# lars-2 – Leucyl Amino-acyl tRNA Synthetase in Caenorhabditis elegans

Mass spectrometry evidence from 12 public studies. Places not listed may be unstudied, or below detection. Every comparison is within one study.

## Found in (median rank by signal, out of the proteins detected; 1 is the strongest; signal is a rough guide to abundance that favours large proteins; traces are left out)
larva — #1300 of 3300 (1 study)
young adult — #2100 of 5200 (2 studies, 1800 to 2300)
dauer larva — #1700 of 3100 (1 study)
whole animal — #2500 of 5500 (2 studies, 2100 to 2900)
whole organism — #2800 of 4200 (2 studies, 2200 to 3400)
whole body — #3300 of 5100 (3 studies, 3300 to 3400)

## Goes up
ncl-1 RNAi vs control RNAi at adult day 6 — whole adult Caenorhabditis elegans worms fed E. coli HT115 — 1.5-fold (n=5)

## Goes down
UV-B (60 mJ/cm2, 6 h) vs mock treatment — whole L1 larvae of Caenorhabditis elegans (wild type N2) — 1.6-fold (n=5)

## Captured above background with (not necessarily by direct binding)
Sip1 pull-down vs pre-immune serum control, at 20 °C — antiserum co-immunoprecipitations from lysate of mixed-stage Caenorhabditis elegans worms — 6.9-fold (n=3)
Hsp16.2 pull-down vs pre-immune serum control, at 20 °C — antiserum co-immunoprecipitations from lysate of mixed-stage Caenorhabditis elegans worms — 9-fold (n=3)
Sip1 pull-down vs pre-immune serum control, at 37 °C — antiserum co-immunoprecipitations from lysate of mixed-stage Caenorhabditis elegans worms — 4-fold (n=3)